importin subunit alpha-3 isoform X2 (XP_020925395.1) in Sus scrofa

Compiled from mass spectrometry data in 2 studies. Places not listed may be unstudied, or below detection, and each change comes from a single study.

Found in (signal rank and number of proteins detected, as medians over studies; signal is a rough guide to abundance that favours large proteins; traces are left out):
  biceps femoris muscle: #380 of 910 (1 study)
  triceps brachii muscle: #400 of 950 (1 study)
  skeletal muscle: #790 of 1800 (2 studies, 600 to 970)
  skeletal muscle (thigh): #1100 of 1700 (1 study)